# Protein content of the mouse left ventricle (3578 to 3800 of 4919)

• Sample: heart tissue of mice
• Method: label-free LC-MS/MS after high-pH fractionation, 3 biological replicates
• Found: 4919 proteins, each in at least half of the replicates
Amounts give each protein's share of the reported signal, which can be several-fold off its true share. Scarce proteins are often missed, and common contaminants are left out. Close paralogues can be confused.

3578. Dnajc2 (DnaJ homolog subfamily C member 2) | 4.5 ppm
3579. Pycr2 (Pyrroline-5-carboxylate reductase 2) | 4.5 ppm
3580. Nfkb2 (Nuclear factor NF-kappa-B p100 subunit) | 4.5 ppm
3581. Trir (Telomerase RNA component interacting RNase) | 4.5 ppm
3582. Nudt14 (nudix (nucleoside diphosphate linked moiety X)-type motif 14) | 4.5 ppm
3583. Prps2 (Ribose-phosphate pyrophosphokinase 2) | 4.5 ppm, found in 2 of 3
3584. Lima1 (LIM domain and actin-binding protein 1) | 4.5 ppm
3585. Rnf214 (RING finger protein 214) | 4.5 ppm
3586. Zfp638 (zinc finger, matrin-like) | 4.5 ppm
3587. Gnb3 (Guanine nucleotide-binding protein G(I)/G(S)/G(T) subunit beta-3) | 4.5 ppm
3588. Borcs7 (BLOC-1-related complex subunit 7) | 4.5 ppm
3589. Seh1l (Nucleoporin SEH1) | 4.5 ppm
3590. Fyn (Tyrosine-protein kinase Fyn) | 4.5 ppm
3591. Dpysl4 (dihydropyrimidinase-like 4) | 4.4 ppm
3592. Raf1 (RAF proto-oncogene serine/threonine-protein kinase) | 4.4 ppm
3593. Sec14l2 (SEC14-like protein 2) | 4.4 ppm
3594. Abhd18 (Protein ABHD18) | 4.4 ppm
3595. Fdps (Farnesyl pyrophosphate synthase) | 4.4 ppm
3596. Rpap3 (RNA polymerase II-associated protein 3) | 4.4 ppm
3597. Ehd3 (EH domain-containing protein 3) | 4.4 ppm
3598. Trappc11 (Trafficking protein particle complex subunit 11) | 4.4 ppm
3599. Snx7 (sorting nexin 7) | 4.4 ppm
3600. Pgs1 (CDP-diacylglycerol--glycerol-3-phosphate 3-phosphatidyltransferase, mitochondrial) | 4.4 ppm
3601. Yes1 (Tyrosine-protein kinase Yes) | 4.4 ppm
3602. Jmjd7 (Bifunctional peptidase and (3S)-lysyl hydroxylase Jmjd7) | 4.4 ppm
3603. Acap2 (Arf-GAP with coiled-coil, ANK repeat and PH domain-containing protein 2) | 4.4 ppm
3604. Pithd1 (PITH domain-containing protein 1) | 4.4 ppm
3605. Rasgrp2 (RAS guanyl-releasing protein 2) | 4.4 ppm
3606. Slc25a1 (Tricarboxylate transport protein, mitochondrial) | 4.4 ppm
3607. Uck1 (uridine-cytidine kinase 1) | 4.4 ppm
3608. Lrrfip2 (leucine rich repeat (in FLII) interacting protein 2) | 4.4 ppm
3609. Akap7 (A-kinase anchor protein 7 isoform gamma) | 4.4 ppm
3610. Qrich1 (glutamine-rich 1) | 4.4 ppm
3611. Papss1 (Bifunctional 3'-phosphoadenosine 5'-phosphosulfate synthase 1) | 4.4 ppm
3612. Hbq1b (hemoglobin, theta 1B) | 4.4 ppm
3613. Arl2 (ADP-ribosylation factor-like protein 2) | 4.4 ppm
3614. Pon1 (Serum paraoxonase/arylesterase 1) | 4.3 ppm
3615. Znrd2 (Protein ZNRD2) | 4.3 ppm
3616. Srr (Serine racemase) | 4.3 ppm
3617. Mical3 ([F-actin]-monooxygenase MICAL3) | 4.3 ppm
3618. Rbm15 (RNA-binding protein 15) | 4.3 ppm
3619. Kank1 (KN motif and ankyrin repeat domains 1) | 4.3 ppm
3620. Arl8b (ADP-ribosylation factor-like protein 8B) | 4.3 ppm, found in 2 of 3
3621. Syn2 (Synapsin-2) | 4.3 ppm
3622. Larp4 (La ribonucleoprotein domain family, member 4) | 4.3 ppm
3623. Vps11 (Vacuolar protein sorting-associated protein 11 homolog) | 4.3 ppm
3624. Sike1 (Suppressor of IKBKE 1) | 4.3 ppm
3625. Mindy2 (Ubiquitin carboxyl-terminal hydrolase MINDY-2) | 4.3 ppm
3626. Pnkp (polynucleotide kinase 3- phosphatase) | 4.3 ppm
3627. Pds5a (PDS5, regulator of cohesion maintenance, homolog A (S. cerevisiae)) | 4.3 ppm
3628. Dock9 (dedicator of cytokinesis 9) | 4.3 ppm
3629. Osgep (O-sialoglycoprotein endopeptidase) | 4.3 ppm
3630. Spon1 (Spondin-1) | 4.3 ppm
3631. Kctd12b (potassium channel tetramerisation domain containing 12b) | 4.2 ppm
3632. Rp2 (Protein XRP2) | 4.2 ppm
3633. Pde3a (cGMP-inhibited 3',5'-cyclic phosphodiesterase 3A) | 4.2 ppm
3634. Wdfy3 (WD repeat and FYVE domain-containing protein 3) | 4.2 ppm, found in 2 of 3
3635. Arhgap35 (Rho GTPase-activating protein 35) | 4.2 ppm
3636. Hgfac (Hepatocyte growth factor activator serine protease) | 4.2 ppm
3637. Ago3 (Protein argonaute-3) | 4.2 ppm
3638. Nfic (Nuclear factor 1 C-type) | 4.2 ppm
3639. Sardh (Sarcosine dehydrogenase, mitochondrial) | 4.2 ppm
3640. Zranb2 (Zinc finger Ran-binding domain-containing protein 2) | 4.2 ppm
3641. Rel (reticuloendotheliosis oncogene) | 4.2 ppm
3642. Rabl6 (Rab-like protein 6) | 4.2 ppm
3643. Tmem41b (Transmembrane protein 41B) | 4.2 ppm
3644. Lonp2 (Lon protease homolog 2, peroxisomal) | 4.2 ppm
3645. Tm9sf3 (transmembrane 9 superfamily member 3) | 4.2 ppm
3646. Map2k6 (Dual specificity mitogen-activated protein kinase kinase 6) | 4.2 ppm
3647. Brox (BRO1 domain-containing protein BROX) | 4.2 ppm
3648. Mrm2 (rRNA methyltransferase 2, mitochondrial) | 4.2 ppm
3649. Gpat3 (Glycerol-3-phosphate acyltransferase 3) | 4.2 ppm
3650. Slc25a34 (Solute carrier family 25 member 34) | 4.1 ppm
3651. Myo6 (Unconventional myosin-VI) | 4.1 ppm
3652. Rab22a (Ras-related protein Rab-22A) | 4.1 ppm
3653. Masp2 (Mannan-binding lectin serine protease 2) | 4.1 ppm
3654. Rnf2 (E3 ubiquitin-protein ligase RING2) | 4.1 ppm
3655. S100a16 (Protein S100-A16) | 4.1 ppm
3656. Pros1 (Vitamin K-dependent protein S) | 4.1 ppm
3657. Psmb10 (Proteasome subunit beta type-10) | 4.1 ppm, found in 2 of 3
3658. Nck2 (Cytoplasmic protein NCK2) | 4.1 ppm
3659. Gabarapl2 (Gamma-aminobutyric acid receptor-associated protein-like 2) | 4.1 ppm
3660. Wbp11 (WW domain-binding protein 11) | 4.1 ppm
3661. Pggt1b (protein geranylgeranyltransferase type I, beta subunit) | 4.1 ppm
3662. ENSMUSG00000037145 (RIKEN cDNA 2210407C18 gene) | 4.1 ppm, found in 2 of 3
3663. Stx16 (Syntaxin-16) | 4.1 ppm
3664. Nova2 (neuro-oncological ventral antigen 2) | 4.1 ppm
3665. Nup88 (Nuclear pore complex protein Nup88) | 4.1 ppm
3666. Agpat5 (1-acyl-sn-glycerol-3-phosphate acyltransferase epsilon) | 4.1 ppm
3667. Glb1 (Beta-galactosidase) | 4.1 ppm
3668. Vps37b (Vacuolar protein sorting-associated protein 37B) | 4.1 ppm
3669. Nudt16 (U8 snoRNA-decapping enzyme) | 4.1 ppm
3670. Mettl2 (tRNA N(3)-cytidine methyltransferase METTL2) | 4.1 ppm
3671. Nppb (Natriuretic peptides B) | 4.1 ppm
3672. Atp5sl (ATP5S-like) | 4.1 ppm
3673. Ppfibp2 (Liprin-beta-2) | 4.1 ppm
3674. Fry (Protein furry homolog) | 4.1 ppm
3675. Thyn1 (Thymocyte nuclear protein 1) | 4.1 ppm
3676. Hexim1 (Protein HEXIM1) | 4 ppm
3677. Pln (Phospholamban) | 4 ppm
3678. Xirp2 (Xin actin-binding repeat-containing protein 2) | 4 ppm
3679. Ripor1 (Rho family-interacting cell polarization regulator 1) | 4 ppm
3680. Arf4 (ADP-ribosylation factor 4) | 4 ppm
3681. Mospd1 (Motile sperm domain-containing protein 1) | 4 ppm
3682. Vamp5 (Vesicle-associated membrane protein 5) | 4 ppm
3683. Alg5 (Dolichyl-phosphate beta-glucosyltransferase) | 4 ppm
3684. Ergic3 (Endoplasmic reticulum-Golgi intermediate compartment protein 3) | 4 ppm
3685. Cep170 (centrosomal protein 170) | 4 ppm
3686. Mterf4 (Transcription termination factor 4, mitochondrial) | 4 ppm
3687. Adnp (Activity-dependent neuroprotector homeobox protein) | 4 ppm
3688. Lipt2 (Octanoyl-[acyl-carrier-protein]:protein N-octanoyltransferase LIPT2, mitochondrial) | 4 ppm
3689. Nxpe5 (neurexophilin and PC-esterase domain family, member 5) | 4 ppm, found in 2 of 3
3690. Adcy6 (adenylate cyclase 6) | 4 ppm
3691. Cds2 (Phosphatidate cytidylyltransferase 2) | 4 ppm
3692. Pip4k2a (Phosphatidylinositol 5-phosphate 4-kinase type-2 alpha) | 4 ppm
3693. Prkacb (cAMP-dependent protein kinase catalytic subunit beta) | 4 ppm
3694. Smyd5 (Protein-lysine N-trimethyltransferase SMYD5) | 4 ppm
3695. Fmnl1 (Formin-like protein 1) | 4 ppm
3696. Kpna2 (Importin subunit alpha-1) | 4 ppm
3697. Mob2 (MOB kinase activator 2) | 3.9 ppm
3698. Gna12 (Guanine nucleotide-binding protein subunit alpha-12) | 3.9 ppm
3699. Mettl3 (methyltransferase like 3) | 3.9 ppm, found in 2 of 3
3700. Papln (Papilin) | 3.9 ppm
3701. Srpk2 (serine/arginine-rich protein specific kinase 2) | 3.9 ppm
3702. Slc25a10 (Mitochondrial dicarboxylate carrier) | 3.9 ppm
3703. Plrg1 (Pleiotropic regulator 1) | 3.9 ppm
3704. Ccpg1 (Cell cycle progression protein 1) | 3.9 ppm
3705. Vcam1 (vascular cell adhesion molecule 1) | 3.9 ppm
3706. Ago1 (Protein argonaute-1) | 3.9 ppm
3707. Armh3 (Armadillo-like helical domain-containing protein 3) | 3.9 ppm
3708. Bsdc1 (BSD domain-containing protein 1) | 3.9 ppm
3709. Creb1 (Cyclic AMP-responsive element-binding protein 1) | 3.9 ppm
3710. Mrpl34 (Large ribosomal subunit protein bL34m) | 3.9 ppm
3711. Ube2l6 (Ubiquitin/ISG15-conjugating enzyme E2 L6) | 3.9 ppm
3712. Borcs6 (BLOC-1-related complex subunit 6) | 3.9 ppm
3713. Ptbp2 (Polypyrimidine tract-binding protein 2) | 3.9 ppm
3714. ENSMUSG00000050705 (RIKEN cDNA 2310061I04 gene) | 3.9 ppm
3715. Ptgs1 (Prostaglandin G/H synthase 1) | 3.9 ppm
3716. Fer (Tyrosine-protein kinase Fer) | 3.8 ppm
3717. Slc27a4 (Long-chain fatty acid transport protein 4) | 3.8 ppm
3718. Uqcc6 (Ubiquinol-cytochrome c reductase complex assembly factor 6) | 3.8 ppm
3719. Igfals (insulin-like growth factor binding protein, acid labile subunit) | 3.8 ppm
3720. Wnk2 (WNK lysine deficient protein kinase 2) | 3.8 ppm
3721. Adgrf5 (Adhesion G protein-coupled receptor F5) | 3.8 ppm
3722. Rabac1 (Prenylated Rab acceptor protein 1) | 3.8 ppm
3723. Stx8 (Syntaxin-8) | 3.8 ppm
3724. Camlg (Guided entry of tail-anchored proteins factor CAMLG) | 3.8 ppm
3725. Zbtb7a (Zinc finger and BTB domain-containing protein 7A) | 3.8 ppm
3726. Smpd1 (Sphingomyelin phosphodiesterase) | 3.8 ppm
3727. Mpdz (Multiple PDZ domain protein) | 3.8 ppm
3728. Eif3m (Eukaryotic translation initiation factor 3 subunit M) | 3.8 ppm
3729. Itpr1 (Inositol 1,4,5-trisphosphate-gated calcium channel ITPR1) | 3.8 ppm
3730. Arhgap18 (Rho GTPase-activating protein 18) | 3.8 ppm
3731. Il16 (Pro-interleukin-16) | 3.8 ppm
3732. Atxn10 (Ataxin-10) | 3.8 ppm
3733. Paip1 (Polyadenylate-binding protein-interacting protein 1) | 3.8 ppm
3734. Scyl2 (SCY1-like protein 2) | 3.8 ppm
3735. Tssc1 (tumor suppressing subtransferable candidate 1) | 3.8 ppm
3736. Ints7 (integrator complex subunit 7) | 3.7 ppm, found in 2 of 3
3737. Kcnq1 (Potassium voltage-gated channel subfamily KQT member 1) | 3.7 ppm
3738. Gusb (Beta-glucuronidase) | 3.7 ppm
3739. Reps1 (RalBP1-associated Eps domain-containing protein 1) | 3.7 ppm
3740. Impact (Protein IMPACT) | 3.7 ppm
3741. Nup153 (Nuclear pore complex protein Nup153) | 3.7 ppm
3742. Dnajc24 (DnaJ homolog subfamily C member 24) | 3.7 ppm, found in 2 of 3
3743. Diaph2 (diaphanous homolog 2 (Drosophila)) | 3.7 ppm
3744. Chmp7 (Charged multivesicular body protein 7) | 3.7 ppm
3745. Eif2d (Eukaryotic translation initiation factor 2D) | 3.7 ppm
3746. Pde6d (Retinal rod rhodopsin-sensitive cGMP 3',5'-cyclic phosphodiesterase subunit delta) | 3.7 ppm
3747. Upp1 (Uridine phosphorylase 1) | 3.7 ppm
3748. Rgs10 (Regulator of G-protein signaling 10) | 3.7 ppm
3749. Carm1 (Histone-arginine methyltransferase CARM1) | 3.7 ppm
3750. Stx6 (Syntaxin-6) | 3.7 ppm
3751. Cnrip1 (CB1 cannabinoid receptor-interacting protein 1) | 3.7 ppm
3752. Fam3c (Protein FAM3C) | 3.7 ppm
3753. Wdsub1 (WD repeat, SAM and U-box domain-containing protein 1) | 3.7 ppm
3754. Serac1 (Protein SERAC1) | 3.7 ppm
3755. Rbms2 (RNA-binding motif, single-stranded-interacting protein 2) | 3.7 ppm
3756. Aldh1l1 (Cytosolic 10-formyltetrahydrofolate dehydrogenase) | 3.7 ppm
3757. Cog2 (Conserved oligomeric Golgi complex subunit 2) | 3.7 ppm
3758. Scrn1 (Secernin-1) | 3.7 ppm
3759. Ccdc50 (Coiled-coil domain-containing protein 50) | 3.7 ppm
3760. Ccdc12 (Coiled-coil domain-containing protein 12) | 3.7 ppm
3761. Sec24a (Protein transport protein Sec24A) | 3.7 ppm
3762. Rxrg/Rxra (Retinoic acid receptor RXR-gamma) | 3.7 ppm
3763. Amfr (E3 ubiquitin-protein ligase AMFR) | 3.7 ppm
3764. Inpp4a (inositol polyphosphate-4-phosphatase, type I) | 3.6 ppm
3765. Srrm1 (serine/arginine repetitive matrix 1) | 3.6 ppm
3766. Ppip5k1 (Inositol hexakisphosphate and diphosphoinositol-pentakisphosphate kinase 1) | 3.6 ppm
3767. Tmod3 (Tropomodulin-3) | 3.6 ppm
3768. Xrcc6 (X-ray repair complementing defective repair in Chinese hamster cells 6) | 3.6 ppm
3769. Crocc (Rootletin) | 3.6 ppm, found in 2 of 3
3770. Bcas2 (Pre-mRNA-splicing factor SPF27) | 3.6 ppm
3771. Pml (Protein PML) | 3.6 ppm
3772. Otud7b (OTU domain-containing protein 7B) | 3.6 ppm
3773. Pxk (PX domain containing serine/threonine kinase) | 3.6 ppm
3774. Pvr (poliovirus receptor) | 3.6 ppm
3775. Dnajb5 (DnaJ homolog subfamily B member 5) | 3.6 ppm
3776. Pcsk6 (proprotein convertase subtilisin/kexin type 6) | 3.6 ppm
3777. Mef2d (myocyte enhancer factor 2D) | 3.6 ppm
3778. Fgl2 (Fibroleukin) | 3.6 ppm
3779. Stxbp6 (syntaxin binding protein 6 (amisyn)) | 3.6 ppm
3780. Vac14 (Protein VAC14 homolog) | 3.6 ppm
3781. Bltp1 (Bridge-like lipid transfer protein family member 1) | 3.6 ppm, found in 2 of 3
3782. Elp4 (Elongator complex protein 4) | 3.6 ppm
3783. Arhgap31 (Rho GTPase-activating protein 31) | 3.6 ppm
3784. C1qc (Complement C1q subcomponent subunit C) | 3.6 ppm
3785. Lancl2 (LanC-like protein 2) | 3.5 ppm, found in 2 of 3
3786. Tubb4a (Tubulin beta-4A chain) | 3.5 ppm
3787. Lsm8 (U6 snRNA-associated Sm-like protein LSm8) | 3.5 ppm
3788. Ddx39a (ATP-dependent RNA helicase DDX39A) | 3.5 ppm
3789. Rcc1 (Regulator of chromosome condensation) | 3.5 ppm
3790. Nectin2 (Nectin-2) | 3.5 ppm
3791. Psip1 (PC4 and SFRS1-interacting protein) | 3.5 ppm
3792. Atp11a (Phospholipid-transporting ATPase IH) | 3.5 ppm
3793. Trappc9 (Trafficking protein particle complex subunit 9) | 3.5 ppm
3794. Smad2 (Mothers against decapentaplegic homolog 2) | 3.5 ppm, found in 2 of 3
3795. Aldh16a1 (aldehyde dehydrogenase 16 family, member A1) | 3.5 ppm
3796. Rmdn3 (Regulator of microtubule dynamics protein 3) | 3.5 ppm
3797. Dock7 (dedicator of cytokinesis 7) | 3.5 ppm
3798. Dnajb6 (DnaJ homolog subfamily B member 6) | 3.5 ppm
3799. Asap2 (ArfGAP with SH3 domain, ankyrin repeat and PH domain 2) | 3.5 ppm
3800. Lyve1 (Lymphatic vessel endothelial hyaluronic acid receptor 1) | 3.5 ppm